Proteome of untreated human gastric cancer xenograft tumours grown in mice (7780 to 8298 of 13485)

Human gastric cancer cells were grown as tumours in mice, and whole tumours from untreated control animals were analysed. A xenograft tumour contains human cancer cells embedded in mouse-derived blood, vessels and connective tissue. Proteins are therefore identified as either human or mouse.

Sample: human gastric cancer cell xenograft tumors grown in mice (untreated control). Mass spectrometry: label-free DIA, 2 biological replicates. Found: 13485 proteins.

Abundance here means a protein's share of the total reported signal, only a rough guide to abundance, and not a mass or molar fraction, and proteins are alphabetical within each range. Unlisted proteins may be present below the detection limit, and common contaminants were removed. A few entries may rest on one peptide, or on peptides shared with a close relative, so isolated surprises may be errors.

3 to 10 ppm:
Aacs from Mus musculus; Abcb5 from Mus musculus; ABHD6 from Homo sapiens; ABT1 from Homo sapiens; Acat2 from Mus musculus; Acin1 from Mus musculus; ACTR6 from Homo sapiens; Adi1 from Mus musculus; Adrm1 from Mus musculus; AFTPH from Homo sapiens; Aip from Mus musculus; Akr1c13 from Mus musculus; Akt1 from Mus musculus; Aldh1a7 from Mus musculus; Alg5 from Mus musculus; Alyref from Mus musculus; ANGEL2 from Homo sapiens; ANKIB1 from Homo sapiens; Ankrd9 from Mus musculus; Ano6 from Mus musculus; Arcn1 from Mus musculus; Arfgap3 from Mus musculus; Arhgap1 from Mus musculus; ARHGEF11 from Homo sapiens.
ARHGEF26 from Homo sapiens; ARLN from Homo sapiens; ARMC5 from Homo sapiens; Asap2 from Mus musculus; ATF7 from Homo sapiens; Atp13a2 from Mus musculus; Atp9b from Mus musculus; ATRN from Homo sapiens; Atxn2l from Mus musculus; B3GALT6 from Homo sapiens; B4GALT5 from Homo sapiens; Bcam from Mus musculus; BCL7C from Homo sapiens; Bcs1l from Mus musculus; BEND3 from Homo sapiens; Birc6 from Mus musculus; BLOC1S4 from Homo sapiens; BOLA1 from Homo sapiens; BRCA1 from Homo sapiens; BTBD1 from Homo sapiens; BTBD2 from Homo sapiens; Bud23 from Mus musculus; C2 from Mus musculus; C2CD2 from Homo sapiens.
C2CD2L from Homo sapiens; C5orf22 from Homo sapiens; Ca13 from Mus musculus; Cacna1h from Mus musculus; Cacna1s from Mus musculus; Cacnb1 from Mus musculus; CAPRIN2 from Homo sapiens; Cars1 from Mus musculus; CASC3 from Homo sapiens; Casq2 from Mus musculus; CASTOR2 from Homo sapiens; Cc2d1b from Mus musculus; Ccar1 from Mus musculus; CCDC32 from Homo sapiens; CCDC59 from Homo sapiens; CCDC97 from Homo sapiens; Ccr5 from Mus musculus; CCZ1B/CCZ1 from Homo sapiens; Cd14 from Mus musculus; Cd300ld3 from Mus musculus; Cd81 from Mus musculus; Cdc42ep1 from Mus musculus; CDCA7L from Homo sapiens; CDK16 from Homo sapiens.
CDR2L from Homo sapiens; CENATAC from Homo sapiens; CENPT from Homo sapiens; CENPU from Homo sapiens; CEP128 from Homo sapiens; Cep164 from Mus musculus; CEP20 from Homo sapiens; CEP78 from Homo sapiens; Cfdp1 from Mus musculus; CGNL1 from Homo sapiens; CHCHD2 from Homo sapiens; CHKB from Homo sapiens; CIB1 from Homo sapiens; CISD3 from Homo sapiens; CLCN7 from Homo sapiens; CLDN4 from Homo sapiens; Clec4a from Mus musculus; CNOT6L from Homo sapiens; CNOT8 from Homo sapiens; Cnpy4 from Mus musculus; Commd3 from Mus musculus; Coq7 from Mus musculus; CPA4 from Homo sapiens; CRBN from Homo sapiens.
CRCP from Homo sapiens; CRIPT from Homo sapiens; Crocc from Mus musculus; Crtap from Mus musculus; Csnk1d from Mus musculus; CSNK1G1 from Homo sapiens; CSPP1 from Homo sapiens; Cstf2 from Mus musculus; Ctdp1 from Mus musculus; CUL7 from Homo sapiens; CXXC1 from Homo sapiens; CYB561D2 from Homo sapiens; Cyb5r1 from Mus musculus; CYP2D6 from Homo sapiens; Daglb from Mus musculus; Dbt from Mus musculus; Dcakd from Mus musculus; DCBLD1 from Homo sapiens; DCP1B from Homo sapiens; Dctn3 from Mus musculus; Ddah1 from Mus musculus; Dennd1a from Mus musculus; DEPDC1 from Homo sapiens; DGKE from Homo sapiens.
DHRS11 from Homo sapiens; Dhrsx from Mus musculus; Dnajc3 from Mus musculus; DNASE1L1 from Homo sapiens; Dnmt1 from Mus musculus; Dnmt3a from Mus musculus; Dnph1 from Mus musculus; Dock10 from Mus musculus; Dock6 from Mus musculus; DPCD from Homo sapiens; Dph6 from Mus musculus; DUSP22 from Homo sapiens; Dync1li2 from Mus musculus; EFNB1 from Homo sapiens; Eif2a from Mus musculus; Elane from Mus musculus; ELF2 from Homo sapiens; Emc1 from Mus musculus; EME1 from Homo sapiens; Eml2 from Mus musculus; Eml4 from Mus musculus; ENOSF1 from Homo sapiens; Enpp3 from Mus musculus; EOGT from Homo sapiens.
Eps15l1 from Mus musculus; ERBB2 from Homo sapiens; ERCC5 from Homo sapiens; ERF from Homo sapiens; ESM1 from Homo sapiens; EVI5L from Homo sapiens; Exosc10 from Mus musculus; Exosc7 from Mus musculus; EXT1 from Homo sapiens; F2RL1 from Homo sapiens; Fam114a1 from Mus musculus; FAM120A from Mus musculus; FANCG from Homo sapiens; FARS2 from Homo sapiens; Fbln7 from Mus musculus; FBN1 from Homo sapiens; FBXL17 from Homo sapiens; FCHSD2 from Homo sapiens; Fdps from Mus musculus; Fen1 from Mus musculus; FHIP1A from Homo sapiens; FHL3 from Homo sapiens; FIGNL1 from Homo sapiens; FLAD1 from Homo sapiens.
FLRT3 from Homo sapiens; FNIP1 from Homo sapiens; FOXJ3 from Homo sapiens; FOXP4 from Homo sapiens; GAB1 from Homo sapiens; Galnt2 from Mus musculus; GALNT4 from Homo sapiens; GEMIN7 from Homo sapiens; Gla from Mus musculus; Gltp from Mus musculus; GLUL from Homo sapiens; GNB1L from Homo sapiens; GPATCH1 from Homo sapiens; Gps1 from Mus musculus; GPT2 from Homo sapiens; GRAMD1A from Homo sapiens; Grk6 from Mus musculus; H1-3 from Homo sapiens; Hagh from Mus musculus; HCFC2 from Homo sapiens; Hdac10 from Mus musculus; Hddc2 from Mus musculus; HEXD from Homo sapiens; Hint2 from Mus musculus.
Hm13 from Mus musculus; HPGD from Homo sapiens; HSBP1 from Homo sapiens; Hsd17b8 from Mus musculus; HTRA1 from Homo sapiens; IBA57 from Homo sapiens; Idi1 from Mus musculus; Ifi211 from Mus musculus; IFRD2 from Homo sapiens; Ilf3 from Mus musculus; ING2 from Homo sapiens; Inpp5b from Mus musculus; Ints7 from Mus musculus; INTS9 from Homo sapiens; Irak3 from Mus musculus; Irf9 from Mus musculus; ISCA1 from Homo sapiens; ITFG2 from Homo sapiens; Itga6 from Mus musculus; ITM2C from Homo sapiens; Jchain from Mus musculus; KAT6A from Homo sapiens; Katnip from Mus musculus; KDM2B from Homo sapiens.
KHNYN from Homo sapiens; KIAA1191 from Homo sapiens; Kif22 from Mus musculus; KLHDC4 from Homo sapiens; Klhl40 from Mus musculus; Kpna2 from Mus musculus; Lacc1 from Mus musculus; LAMB2 from Homo sapiens; LAMTOR4 from Homo sapiens; Lancl1 from Mus musculus; Lancl2 from Mus musculus; Larp4 from Mus musculus; Lbp from Mus musculus; LGALS8 from Homo sapiens; LGMN from Homo sapiens; Limd2 from Mus musculus; LONP2 from Homo sapiens; LOXL1 from Homo sapiens; LRIG2 from Homo sapiens; LRP1 from Homo sapiens; LRP8 from Homo sapiens; Lrrfip2 from Mus musculus; Lss from Mus musculus; Mab21l4 from Mus musculus.
Maea from Mus musculus; MAMDC2 from Homo sapiens; Map4k5 from Mus musculus; Matr3 from Mus musculus; Mbl1 from Mus musculus; Mccc1 from Mus musculus; Mcmbp from Mus musculus; Me2 from Mus musculus; MED28 from Homo sapiens; MED6 from Homo sapiens; MEX3D from Homo sapiens; Mfap2 from Mus musculus; MGAT4B from Homo sapiens; Mia3 from Mus musculus; Mical1 from Mus musculus; MICU2 from Homo sapiens; MIEF1 from Homo sapiens; MIGA2 from Homo sapiens; MINDY3 from Homo sapiens; Mospd2 from Mus musculus; Mpc2 from Mus musculus; Mpdu1 from Mus musculus; MRPL51 from Homo sapiens; MSANTD2 from Homo sapiens.
MSMO1 from Homo sapiens; MTMR3 from Homo sapiens; MTMR6 from Homo sapiens; Mustn1 from Mus musculus; Mycbp from Mus musculus; MYH16 from Homo sapiens; MYOM2 from Homo sapiens; NAGLU from Homo sapiens; NARF from Homo sapiens; NAT14 from Homo sapiens; NAV3 from Homo sapiens; NAXD from Homo sapiens; Naxd from Mus musculus; NCBP2AS2 from Homo sapiens; NCOA3 from Homo sapiens; Ndufa1 from Mus musculus; Ndufa10 from Mus musculus; NDUFAF7 from Homo sapiens; Ndufb7 from Mus musculus; NEK5 from Homo sapiens; NOCT from Homo sapiens; NOPCHAP1 from Homo sapiens; Npc1 from Mus musculus; NPTXR from Homo sapiens.
NR2C1 from Homo sapiens; Nrp1 from Mus musculus; NTAQ1 from Homo sapiens; Nudt16 from Mus musculus; Nudt16l1 from Mus musculus; Nudt9 from Mus musculus; Numbl from Mus musculus; Nup107 from Mus musculus; Nup210 from Mus musculus; OIP5 from Homo sapiens; OPHN1 from Homo sapiens; ORC1 from Homo sapiens; Osbp from Mus musculus; OSCP1 from Homo sapiens; Oxsr1 from Mus musculus; Ig kappa chain V region Mem5 (P84750) from Mus musculus; PAAT from Homo sapiens; PAEP from Homo sapiens; Pam from Mus musculus; Parp1 from Mus musculus; Parp3 from Mus musculus; PARS2 from Homo sapiens; PAWR from Homo sapiens; Pbdc1 from Mus musculus.
Pbxip1 from Mus musculus; PCDH7 from Homo sapiens; PCDHGA5/PCDHGA4 from Homo sapiens; PCDHGC5 from Homo sapiens; Pcmt1 from Mus musculus; PCMTD2 from Homo sapiens; Pcyt1a from Mus musculus; Pde2a from Mus musculus; Pdlim7 from Mus musculus; Pds5b from Mus musculus; Pef1 from Mus musculus; PELO from Homo sapiens; Pex11b from Mus musculus; PEX12 from Homo sapiens; PEX16 from Homo sapiens; PFKFB4 from Homo sapiens; PHLPP1 from Homo sapiens; Pigb from Mus musculus; PIGBOS1 from Homo sapiens; PIGH from Homo sapiens; Pin1 from Mus musculus; PIP5K1A from Homo sapiens; Pip5k1c from Mus musculus; PISD from Homo sapiens.
PJA2 from Homo sapiens; Plaa from Mus musculus; PLD1 from Homo sapiens; PLEKHA2 from Homo sapiens; PLEKHD1 from Homo sapiens; PLEKHJ1 from Homo sapiens; Plgrkt from Mus musculus; Plin4 from Mus musculus; PLPP2 from Homo sapiens; Plpp3 from Mus musculus; Plxdc2 from Mus musculus; PNPLA2 from Homo sapiens; Podxl from Mus musculus; Poglut3 from Mus musculus; POLG from Homo sapiens; POLG2 from Homo sapiens; POLR3C from Homo sapiens; POMP from Homo sapiens; PPP1R3D from Homo sapiens; PPP2R3C from Homo sapiens; PPP4R3A from Homo sapiens; Prex1 from Mus musculus; Prune1 from Mus musculus; Psma3 from Mus musculus.
Psmb7 from Mus musculus; Psmd2 from Mus musculus; Psmd6 from Mus musculus; Psmg1 from Mus musculus; PTAR1 from Homo sapiens; Ptgr3 from Mus musculus; Pum3 from Mus musculus; Pycr3 from Mus musculus; Ester hydrolase C11orf54 homolog (Q91V76) from Mus musculus; Rab9a from Mus musculus; Rabggta from Mus musculus; Rad50 from Mus musculus; Rai14 from Mus musculus; Ralb from Mus musculus; Ralgapa2 from Mus musculus; Ranbp1 from Mus musculus; Rap2a from Mus musculus; RASSF1 from Homo sapiens; Rbbp9 from Mus musculus; Rbck1 from Mus musculus; RBCK1 from Homo sapiens; Rbm19 from Mus musculus; REST from Homo sapiens; Rftn1 from Mus musculus.
RFX5 from Homo sapiens; Rgs10 from Mus musculus; RHBDD2 from Homo sapiens; RMI2 from Homo sapiens; RNF34 from Homo sapiens; RPUSD2 from Homo sapiens; RSBN1L from Homo sapiens; Rtn3 from Mus musculus; RTRAF from Mus musculus; SAC3D1 from Homo sapiens; SCAND1 from Homo sapiens; SCRN3 from Homo sapiens; Sec11c from Mus musculus; Selenom from Mus musculus; SEMA5A from Homo sapiens; Senp1 from Mus musculus; Sf3a3 from Mus musculus; Sfr1 from Mus musculus; SGTB from Homo sapiens; SH2B1 from Homo sapiens; Sh3bgrl2 from Mus musculus; SHARPIN from Homo sapiens; Sirt7 from Mus musculus; SIVA1 from Homo sapiens.
SLC12A2 from Homo sapiens; Slc25a10 from Mus musculus; Slc37a2 from Mus musculus; SLC66A3 from Homo sapiens; Slc9a1 from Mus musculus; Sltm from Mus musculus; Smpd4 from Mus musculus; Smpx from Mus musculus; SNTA1 from Homo sapiens; Snx4 from Mus musculus; Sod3 from Mus musculus; SOS2 from Homo sapiens; SP110 from Homo sapiens; SP3 from Homo sapiens; Sparcl1 from Mus musculus; SPDL1 from Homo sapiens; SPINDOC from Homo sapiens; Spn from Mus musculus; Srp9 from Mus musculus; Srsf9 from Mus musculus; SSNA1 from Homo sapiens; STBD1 from Homo sapiens; Steap3 from Mus musculus; STK17B from Homo sapiens.
Stk4 from Mus musculus; STRADA from Homo sapiens; STRIP1 from Homo sapiens; Stx11 from Mus musculus; Sumf1 from Mus musculus; SUV39H1 from Homo sapiens; SV2A from Homo sapiens; TAF5L from Homo sapiens; TAF6L from Homo sapiens; TANK from Homo sapiens; Tcof1 from Mus musculus; TDRD7 from Homo sapiens; TEFM from Homo sapiens; TFDP1 from Homo sapiens; TGFBR2 from Homo sapiens; THSD4 from Homo sapiens; TLE1 from Homo sapiens; Tm9sf2 from Mus musculus; TMCO4 from Homo sapiens; TMEM104 from Homo sapiens; TMEM120A from Homo sapiens; TMEM154 from Homo sapiens; TMEM168 from Homo sapiens; TMEM181 from Homo sapiens.
Tmem19 from Mus musculus; TMEM254 from Homo sapiens; Tmf1 from Mus musculus; TMOD2 from Homo sapiens; Tnks1bp1 from Mus musculus; TNRC6A from Homo sapiens; Tollip from Mus musculus; TOMM5 from Homo sapiens; Tomm70 from Mus musculus; Top1 from Mus musculus; TRAF1 from Homo sapiens; TRAF3IP2 from Homo sapiens; TRIM3 from Homo sapiens; TRIM38 from Homo sapiens; TRIM8 from Homo sapiens; TRMT1 from Homo sapiens; TRMT13 from Homo sapiens; Trmt5 from Mus musculus; Trpm4 from Mus musculus; TSEN2 from Homo sapiens; TSPAN10 from Homo sapiens; Ube2o from Mus musculus; Ube3a from Mus musculus; Ubqln1 from Mus musculus.
Ubqln2 from Mus musculus; Ubxn1 from Mus musculus; Ugp2 from Mus musculus; UNC119 from Homo sapiens; Unc13d from Mus musculus; Upf1 from Mus musculus; UQCC6 from Homo sapiens; Usp13 from Mus musculus; Usp14 from Mus musculus; USP16 from Homo sapiens; UXT from Homo sapiens; Vamp7 from Mus musculus; Vasn from Mus musculus; VEZT from Homo sapiens; Vmp1 from Mus musculus; Vps11 from Mus musculus; Vps52 from Mus musculus; Vwf from Mus musculus; Washc4 from Mus musculus; WDR41 from Homo sapiens; WDR7 from Homo sapiens; WDR83 from Homo sapiens; WWP2 from Homo sapiens; Xab2 from Mus musculus.
YIF1B from Homo sapiens; YY2 from Homo sapiens; ZBTB10 from Homo sapiens; ZBTB21 from Homo sapiens; Zc3h11a from Mus musculus; Zc3h15 from Mus musculus; ZFYVE27 from Homo sapiens; ZKSCAN1 from Homo sapiens; ZNF143 from Homo sapiens; Znf346 from Mus musculus; ZNF507 from Homo sapiens; ZNF609 from Homo sapiens; Znf710 from Mus musculus; ZNF787 from Homo sapiens; ZNF800 from Homo sapiens.